# mcm7-b, DNA replication licensing factor mcm7-B, Xenopus laevis

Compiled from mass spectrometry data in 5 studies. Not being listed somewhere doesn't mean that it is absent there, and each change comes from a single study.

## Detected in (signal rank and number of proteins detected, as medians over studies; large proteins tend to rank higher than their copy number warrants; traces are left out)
- animal cap blastomeres	#490 of 740 (1 study)
- oocytes	#1800 of 5100 (1 study)

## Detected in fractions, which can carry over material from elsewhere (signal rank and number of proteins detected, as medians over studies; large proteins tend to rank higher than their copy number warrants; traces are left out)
- egg extract, chromatin	#20 of 460 (1 study)

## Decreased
- dexamethasone (48 h) vs not induced [Xenopus laevis A6-MCI kidney epithelial cells (inducible Multicilin)]: 1.8× (n=3)
- dexamethasone (72 h) vs not induced [Xenopus laevis A6-MCI kidney epithelial cells (inducible Multicilin)]: 2.3× (n=3)

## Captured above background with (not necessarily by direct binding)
- DNA beads vs control [DNA-bead pull-downs from Xenopus laevis egg extract]: 210× (n=4)